## Pfas, Phosphoribosylformylglycinamidine synthase, Drosophila melanogaster

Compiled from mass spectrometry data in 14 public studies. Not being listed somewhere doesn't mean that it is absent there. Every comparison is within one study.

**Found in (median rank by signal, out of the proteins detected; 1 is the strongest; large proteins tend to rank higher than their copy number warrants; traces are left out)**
  preblastoderm embryo extract | no. 230 of 2500 (1 study)
  S2R+ cells | no. 440 of 4200 (1 study)
  head | no. 610 of 4600 (4 studies, 290 to 1100)
  prepupa | no. 970 of 6900 (1 study)
  whole body | no. 660 of 3100 (3 studies, 440 to 1200)
  larva | no. 1000 of 5100 (2 studies, 720 to 1300)
  embryo | no. 580 of 1600 (1 study)
  S2 cells | no. 610 of 1400 (1 study)
  S2 cells (Drosophila melanogaster with Cricket paralysis virus) | no. 620 of 1400 (1 study)
  testis | no. 1300 of 5700 (1 study)

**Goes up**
  dissected guts of adult male Drosophila melanogaster | P. entomophila infection (6 h) vs uninfected | 2.3-fold (n=5)
  dissected guts of adult male Drosophila melanogaster | P. entomophila infection (16 h) vs uninfected | 2.4-fold (n=5)
  dissected guts of adult female Drosophila melanogaster | P. entomophila infection (16 h) vs uninfected | 2.9-fold (n=5)

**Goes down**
  fat body of third instar Drosophila melanogaster larvae | POLγ exonuclease-deficient mtDNA mutator vs tamas wild-type control | 3-fold (n=4)
  whole third instar Drosophila melanogaster larvae | POLγ exonuclease-deficient mtDNA mutator vs tamas wild-type control | 1.6-fold (n=4)
  Drosophila melanogaster prepupae | Lsp2 knockdown vs control | 1.6-fold (n=6)